Macaca mulatta FBLN1, Fibulin-1

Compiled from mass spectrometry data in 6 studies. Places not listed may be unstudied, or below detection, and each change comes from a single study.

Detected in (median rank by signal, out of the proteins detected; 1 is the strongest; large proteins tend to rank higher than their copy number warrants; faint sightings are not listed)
aortic arch  no. 120 of 4800 (1 study)
carotid artery  no. 180 of 4500 (1 study)
aqueous humor  no. 38 of 170 (1 study)
fallopian tube  no. 260 of 6400 (1 study)
uterus  no. 240 of 4800 (1 study)
femoral vein  no. 220 of 3300 (1 study)
cerebrospinal fluid  no. 120 of 750 (1 study)
femoral artery  no. 360 of 3500 (1 study)
cecum  no. 590 of 6500 (1 study)
ovary  no. 550 of 4400 (1 study)
lung  no. 740 of 6200 (1 study)
skin of back  no. 720 of 5300 (1 study)
stomach  no. 900 of 6600 (1 study)
ileocecum  no. 810 of 5300 (1 study)
duodenum  no. 970 of 5900 (1 study)
adrenal gland  no. 1400 of 7100 (1 study)
seminal plasma  no. 710 of 1600 (1 study)
kidney  no. 1500 of 5900 (1 study)
spleen  no. 1700 of 6400 (1 study)
pancreas  no. 1600 of 5300 (1 study)
liver  no. 1600 of 4900 (1 study)
pituitary gland  no. 2200 of 7200 (1 study)
thyroid gland  no. 1800 of 5000 (1 study)
heart  no. 1600 of 3300 (1 study)
facial skin  no. 1700 of 3400 (1 study)
thymus  no. 2600 of 6800 (1 study)
hypothalamus  no. 3700 of 6100 (1 study)

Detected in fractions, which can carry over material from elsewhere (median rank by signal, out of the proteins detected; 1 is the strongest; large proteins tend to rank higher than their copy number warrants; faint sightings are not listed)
amniotic fluid, depleted of abundant proteins  no. 47 of 1300 (1 study)
blood plasma, depleted of abundant proteins  no. 58 of 300 (1 study)

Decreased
gestation day 110 vs day 85 — albumin-depleted amniotic fluid from pregnant rhesus macaques — 2.5-fold (n=7)
gestation day 135 vs day 85 — albumin-depleted amniotic fluid from pregnant rhesus macaques — 3-fold (n=7)
rejection ongoing vs surviving non-rejected graft — aqueous humor of rhesus macaques with porcine corneal xenografts — 3.1-fold (n=5)
graft rejection vs surviving non-rejected graft — aqueous humor of rhesus macaques with porcine corneal xenografts — 9.9-fold (n=5)